== SFG1 (Superficial pseudohyphal growth protein 1) in Saccharomyces cerevisiae ==

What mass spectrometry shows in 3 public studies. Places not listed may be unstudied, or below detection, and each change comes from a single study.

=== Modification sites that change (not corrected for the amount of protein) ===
S169 phosphorylation (Q12507): Saccharomyces cerevisiae cells grown in synthetic dextrose complete medium; rapamycin for 1 h vs untreated, in npr1 deletion cells: 1.7x lower (n=3)
S169 phosphorylation (Q12507): Saccharomyces cerevisiae wild-type cells grown in synthetic dextrose complete medium; nitrogen starvation vs exponential growth, wild type: 4.2x lower (n=6)
S189 phosphorylation (Q12507): Saccharomyces cerevisiae cells grown in synthetic dextrose complete medium; rim15 deletion vs wild type, both treated with rapamycin for 1 h: 4.6x lower (n=3)
S189 phosphorylation (Q12507): Saccharomyces cerevisiae cells grown in synthetic dextrose complete medium; rapamycin for 1 h vs untreated, in npr1 deletion cells: 1.7x lower (n=3)
S189 phosphorylation (Q12507): Saccharomyces cerevisiae wild-type cells grown in synthetic dextrose complete medium; nitrogen starvation vs exponential growth, wild type: 11x lower (n=6)
T28 phosphorylation (Q12507): Saccharomyces cerevisiae cells grown in synthetic dextrose complete medium; rim15 deletion vs wild type, both treated with rapamycin for 1 h: 4.5x lower (n=3)
T28 phosphorylation (Q12507): Saccharomyces cerevisiae cells grown in synthetic dextrose complete medium; rapamycin for 1 h vs untreated, in npr1 deletion cells: 2x lower (n=3)
T28 phosphorylation (Q12507): Saccharomyces cerevisiae wild-type cells grown in synthetic dextrose complete medium; nitrogen starvation vs exponential growth, wild type: 19x lower (n=6)
T45 phosphorylation (Q12507): W303 Saccharomyces cerevisiae cells synchronized in G1 with alpha factor and released; nocodazole mitotic arrest (90 min) vs early S-phase (30 min) after release from G1: 2.6x higher (n=3)
T45 phosphorylation (Q12507): Saccharomyces cerevisiae wild-type cells grown in synthetic dextrose complete medium; nitrogen starvation vs exponential growth, wild type: 7.8x lower (n=6)